**Pseudomonas putida glcB (Malate synthase G)**

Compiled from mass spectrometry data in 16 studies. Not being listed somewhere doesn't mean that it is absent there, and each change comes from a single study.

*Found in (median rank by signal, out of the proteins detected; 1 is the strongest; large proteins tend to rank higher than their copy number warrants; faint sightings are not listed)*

- cultured cells	no. 330 of 2000 (15 studies, middle half 220 to 370)

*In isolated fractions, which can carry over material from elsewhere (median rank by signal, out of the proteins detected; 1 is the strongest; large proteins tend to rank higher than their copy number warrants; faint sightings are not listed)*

- cultured cells, membranes	no. 94 of 2400 (1 study)
- cultured cells, culture medium	no. 140 of 470 (1 study)

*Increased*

- acetate vs glucose as carbon source, in Pseudomonas putida KT2440 wild-type strain cultures: 8.9-fold (n=3)
- acetate vs glucose as sole carbon source, in rhamnolipid-producing Pseudomonas putida JAG1 (KT2440 derivative) cells grown in M9 mineral medium: 5.3-fold (n=5)

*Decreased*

- gacA deletion vs parent strain, in engineered Pseudomonas putida KT2440 strain 2162 cells: 2.1-fold (n=4)
- CRISPRi of PP_0813, PP_0814, PP_1769 vs control strain, in Pseudomonas putida KT2440 isoprenol-producing CRISPRi strains: 2.6-fold (n=3)
- CRISPRi of PP_0813, PP_0815, PP_1317 vs control strain, in Pseudomonas putida KT2440 isoprenol-producing CRISPRi strains: 1.6-fold (n=3)